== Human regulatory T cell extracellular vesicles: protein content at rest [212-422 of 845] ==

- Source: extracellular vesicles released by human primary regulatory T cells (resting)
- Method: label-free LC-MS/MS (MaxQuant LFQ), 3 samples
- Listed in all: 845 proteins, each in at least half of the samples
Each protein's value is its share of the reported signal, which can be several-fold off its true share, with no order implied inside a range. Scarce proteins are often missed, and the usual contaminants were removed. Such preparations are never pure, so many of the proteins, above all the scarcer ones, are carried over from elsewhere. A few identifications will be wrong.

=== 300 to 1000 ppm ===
- ARPC5
- ARRDC1
- ATP1B3
- BTN3A3
- CAB39
- CCT3
- CCT4
- CCT6A
- CCT7
- CCT8
- CD59
- CNDP2
- DEF6
- DHX9
- DOCK8
- EEF1G
- EIF5A/EIF5AL1
- FAS
- FLOT1
- FLOT2
- FYN
- GBP1
- GBP5
- GNA13
- GNG5
- GPSM3
- HCLS1
- HLA-DPA1
- HNRNPA1/HNRNPA1L2/HNRNPA1L3
- HNRNPA2B1
- HNRNPU
- IFITM2
- ITGA2B
- ITGA5
- ITGA6
- JAK1
- LAP3
- LASP1
- LSP1
- LSR
- MDH1
- MX1
- MYL12A/MYL12B/MYL9
- NCKAP1L
- NIBAN1
- NPM1
- NRAS
- OAS1
- PARK7
- PDCD10
- PDCD6
- PLSCR3
- PSMA1
- PSMA5
- PSMA6
- PSMA7
- PSME2
- PTPRA
- RAB6A/RAB6B
- RAB8B
- RALA
- RALB
- RAP1A
- RAP2B
- RPL18
- RPL3
- RPL5
- RPL6
- RPL7
- RPL7A
- RPLP0/RPLP0P6
- RPLP2
- RPS18
- RPS3A
- RPS4X
- RPS5
- S100A10
- SEPTIN6
- SEPTIN7
- SLAMF6
- SLC16A3
- SLC1A4
- SLC2A3/SLC2A14
- SRI
- STX4
- STXBP3
- TFRC
- TKT
- TPM4
- TPR
- TRAC/TRA
- TRAT1
- TXN
- XRCC6
- YWHAE

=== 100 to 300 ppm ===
- ACLY
- ACTN1
- ADA
- AHCY
- ALDOC
- APOE
- APRT
- ARHGAP45
- ARHGEF1
- ATIC
- BANF1
- CALR
- CAND1
- CAPN1
- CAPZA2
- CD46
- CD69
- CD74
- CLC
- CORO7
- CPNE3
- CSK
- CSTB
- DARS1
- DIAPH1
- DOCK11
- DOCK2
- DYNC1H1
- EIF3A
- EIF3F
- EVL
- FABP5
- FTH1
- G6PD
- GIMAP4
- GRB2
- HLA-DQB1
- HNRNPK
- HSPA5
- IL16
- ISG15
- ITGB7
- JAK3
- KIAA0040
- KPNB1
- LIME1
- LMNB1
- LY75
- MACROH2A1
- MARCKSL1
- MOB1B/MOB1A
- NAPA
- NME2
- OAS2
- OSTF1
- PAICS
- PCBP1
- PECAM1
- PFKP
- PGD
- PLEK
- PNP
- PPP2R1A
- PRDX2
- PRDX6
- PSMA2
- PSMB1
- PSMB8
- PTMA
- PTPRJ
- RAB10
- RAB1A
- RASA3
- RASGRP2
- RGS19
- RHOF
- RPL10
- RPL12
- RPL13
- RPL15
- RPL17
- RPL18A
- RPL27
- RPL27A
- RPL28
- RPL30
- RPL8
- RPL9
- RPS11
- RPS12
- RPS13
- RPS16
- RPS23
- RPS26/RPS26P11
- RPS6
- RRAS
- SAMHD1
- SARS1
- SELL
- SEPTIN2
- SEPTIN9
- SERPINB9
- SLC4A1
- STK24
- TALDO1
- TES
- TNFAIP3
- TUBA4A
- TWF2
- TYMP
- UBE2N/UBE2NL
- UGP2
- VCL
- XRCC5
- YWHAH
- ZAP70